## Probable gluconokinase (IDNK) in Homo sapiens [Q5T6J7]

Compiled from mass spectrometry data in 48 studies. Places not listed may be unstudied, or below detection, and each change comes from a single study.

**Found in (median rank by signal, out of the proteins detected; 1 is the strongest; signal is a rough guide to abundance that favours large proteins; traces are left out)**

* jejunal enterocytes; no. 1400 of 6200 (1 study)
* jejunal mucosa; no. 1900 of 6400 (1 study)
* kidney tubulointerstitium; no. 2500 of 6800 (1 study)
* hepatocyte spheroids; no. 1900 of 3700 (1 study)
* kidney cortex; no. 2600 of 6200 (1 study)
* primary hepatocytes; no. 2500 of 5400 (2 studies, 2300 to 2600)
* naive T cells; no. 2500 of 5400 (1 study)
* hepatocytes; no. 2400 of 4300 (4 studies, 1400 to 3000)
* liver; no. 2600 of 4900 (12 studies, middle half 2400 to 3200)
* A549 cells; no. 3800 of 6800 (2 studies, 2900 to 4800)
* kidney; no. 3400 of 5200 (2 studies, 2400 to 4300)
* mobilized peripheral blood CD34+ cells; no. 4300 of 8300 (1 study)
* memory T cells; no. 3800 of 5500 (1 study)
* intestinal organoid monolayers (Homo sapiens with microbial community); no. 4200 of 6300 (1 study)
* ovarian tumor; no. 4300 of 6400 (1 study)
* leukemic stem/progenitor cells; no. 4800 of 7800 (1 study)
* NCI-H1568 cells; no. 4600 of 7200 (1 study)
* SW480 cells; no. 4600 of 6900 (1 study)
* SW1463 cells; no. 5500 of 8600 (1 study)
* LM2 cells; no. 5100 of 7400 (1 study)
* RC-K8 cells; no. 5400 of 7800 (1 study)
* iPSC-derived macrophages; no. 6000 of 9100 (1 study)
* colorectal tumor; no. 6300 of 10000 (1 study)

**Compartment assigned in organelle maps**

* cytosol; NCI-H1568 cells

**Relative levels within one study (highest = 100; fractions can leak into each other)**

* HCC1937 cells 100, MDA-MB-231 cells 52, HCC1599 cells 44, MDA-MB-468 cells 41, down to MDA-MB-453 cells 32
* TALL-104 cells 100, MHH-CALL-3 cells 92, COG-LL-402h cells 91, Kasumi-10 cells 79, down to 697 cells 18

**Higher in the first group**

* human jejunal enteroids derived from adult stem cells | basal-out suspension culture vs Matrigel culture, both in differentiation medium for 6 days | 4.3-fold (n=4)
* human jejunal enteroids derived from adult stem cells | apical-out suspension culture vs Matrigel culture, both in differentiation medium for 6 days | 8.1-fold (n=4)
* human LNCaP cells | compound T (48 h) vs DMSO | 1.6-fold (n=3)
* human MCF7 breast cancer cells | long-term estrogen-deprived (LTED) cells in their own estrogen-free medium vs parental cells in normal medium | quantified only in LTED (n=3)
* human MCF7 breast cancer cells | long-term estrogen deprivation vs parental regular medium | 4.7-fold (n=3)
* human RC-K8 lymphoma cell clones | ZNF217 knockout vs wild type | 1.4-fold (n=4)

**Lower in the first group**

* primary B cells isolated from human peripheral blood and cultured | EBV infection (4 days) vs uninfected | 1.6-fold (n=3)
* human Calu-3 lung adenocarcinoma cells | alpha variant SARS-CoV-2 (7 days) vs not infected | 1.4-fold (n=3)
* human induced pluripotent stem cells 201B7 vs human dermal fibroblasts HDF1388 in culture | iPSC 201B7 vs parental dermal fibroblasts | quantified only in Fibroblasts (n=3)
* liver tissue from patients with hepatocellular carcinoma | hepatocellular carcinoma tumor vs adjacent non-tumor tissue | 4.6-fold (n=124)
* liver tissue of hepatocellular carcinoma patients | hepatocellular carcinoma tumor vs matched adjacent non-tumor tissue | 3.7-fold (n=8)
* formalin-fixed paraffin-embedded liver tissue from patients with hepatocellular carcinoma | lymphocyte-rich hepatocellular carcinoma vs adjacent normal tissue | 1.8-fold (n=13)
* immune cell-depleted cell pellets (tumor, hepatocyte and stromal cells) from liver tissue of patients with hepatocellular carcinoma | hepatocellular carcinoma tumor vs adjacent non-tumorous liver | 2.6-fold (n=29)
* human NCI-H929 multiple myeloma cells | KANSL2 overexpression vs empty-vector control | 1.5-fold (n=4)
* in vitro differentiated human SGBS adipocytes | rosiglitazone vs DMSO (8 days) | 1.6-fold (n=3)

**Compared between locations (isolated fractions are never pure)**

* Homo sapiens CD4+ T cells | nucleus vs cytosol, resting cells | 2.6-fold lower (n=3)
* Homo sapiens CD4+ T cells | membrane/organelle fraction vs cytosol, resting cells | 2.7-fold lower (n=3)